# CFHR3 Complement factor H-related protein 3 in Homo sapiens

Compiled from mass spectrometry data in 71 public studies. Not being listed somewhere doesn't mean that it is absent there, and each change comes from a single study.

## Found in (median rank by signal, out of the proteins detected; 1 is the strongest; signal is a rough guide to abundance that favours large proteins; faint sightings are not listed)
* follicular fluid: rank 250 of 980 (1 study)
* blood plasma: rank 180 of 440 (19 studies, middle half 130 to 250)
* synovial fluid: rank 220 of 490 (1 study)
* blood serum: rank 220 of 450 (10 studies, middle half 110 to 290)
* mural thrombus: rank 440 of 1700 (1 study)
* cerebrospinal fluid: rank 430 of 990 (4 studies, 420 to 710)
* glomeruli: rank 700 of 1600 (1 study)
* head and neck squamous cell carcinoma tumor: rank 1900 of 9200 (1 study)
* kidney: rank 1700 of 6400 (1 study)
* intervertebral disc: rank 870 of 1400 (1 study)
* heart: rank 1700 of 4300 (2 studies, 1200 to 2200)
* primary hepatocytes: rank 2300 of 5400 (2 studies, 1900 to 2700)
* liver: rank 2500 of 5100 (7 studies, 1700 to 3400)
* hepatocytes: rank 2300 of 3900 (2 studies, 2200 to 2300)
* myocardium: rank 3000 of 6000 (1 study)
* pleura: rank 3400 of 5500 (1 study)
* metastatic pancreatic ductal adenocarcinoma tumor: rank 4000 of 7000 (1 study)
* synovial membrane: rank 4500 of 7000 (1 study)
* ovarian tumor: rank 5300 of 8900 (1 study)

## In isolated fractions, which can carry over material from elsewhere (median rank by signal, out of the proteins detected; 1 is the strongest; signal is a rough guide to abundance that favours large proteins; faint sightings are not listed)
* blood plasma, depleted of abundant proteins: rank 100 of 1000 (12 studies, middle half 71 to 220)
* blood plasma, perchloric acid-soluble fraction: rank 110 of 660 (1 study)
* ascites, depleted of abundant proteins: rank 120 of 420 (1 study)

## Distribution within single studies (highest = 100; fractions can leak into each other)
* fractions of blood plasma: depleted of abundant proteins 100, extracellular vesicles 51, whole 36

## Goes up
* COVID-19 patients vs healthy controls, in high-abundance-protein-depleted serum from adult humans: 1.5-fold (n=7)
* prevalent TB vs controls, in serum extracellular vesicles from healthy adult volunteers in a TB risk study: 1.6-fold (n=16)
* prevalent tuberculosis vs controls, in extracellular vesicles isolated from human serum: 1.6-fold (n=16)
* ARDS vs healthy controls, in serum from human adults: 3.3-fold (n=5)
* ventilator-associated pneumonia vs healthy controls, in serum from human adults: 7-fold (n=4)
* subarachnoid hemorrhage vs control, in cerebrospinal fluid from human patients: 2.8-fold (n=4)
* ATTR amyloidosis vs AL amyloidosis, in formalin-fixed paraffin-embedded endomyocardial biopsies from human heart: 1.9-fold (n=28)
* aneurysm tissue without thrombus vs control aorta, in infrarenal abdominal aorta tissue from human adults: 3.7-fold (n=5)
* CKD stage 3 vs healthy controls, in urine of adult people: 9.5-fold (n=6)
* CKD stage 5 vs healthy controls, in urine of adult people: 71-fold (n=6)
* CKD stage 5 vs CKD stage 1, in urine of adult people: 43-fold (n=9)
* reconditioning with whole blood vs decellularized, in tissue-engineered human veins: 5.5-fold (n=15)

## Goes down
* 7 days storage vs immediate processing, citrate tube, in large extracellular vesicles isolated from blood plasma of healthy adults: 12-fold (n=3)

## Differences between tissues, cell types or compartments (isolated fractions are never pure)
* EV-rich SEC fraction vs bulk protein SEC fraction, in Homo sapiens ascites: 12-fold lower (n=12)